## Metabolites identified in sweet or dark chocolate by LC-MS/MS

Sweet or dark chocolate, made from fermented and roasted cocoa beans (Theobroma cacao) with sugar and other ingredients, was extracted with ethanol and analysed by reverse-phase liquid chromatography with positive-mode tandem mass spectrometry. Compounds were named by matching fragment spectra to reference libraries, which annotates only a limited number of them.

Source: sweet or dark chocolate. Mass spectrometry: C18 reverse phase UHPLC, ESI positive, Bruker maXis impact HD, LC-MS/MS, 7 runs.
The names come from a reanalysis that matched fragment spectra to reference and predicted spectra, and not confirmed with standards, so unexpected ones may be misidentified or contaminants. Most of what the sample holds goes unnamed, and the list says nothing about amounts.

Name	Runs identified in
Theobromine	7/7
Phenylalanine	6/7
Tryptophan	6/7
Adenine	2/7
Glycerophosphocholine	2/7
Tetrahydroharman-3-carboxylic acid	2/7
Tyrosine	2/7

Theobromine, the main methylxanthine alkaloid of cocoa, was annotated in every run. Tetrahydroharman-3-carboxylic acid is a tetrahydro-beta-carboline that forms from tryptophan during fermentation and processing and has been reported in cocoa products.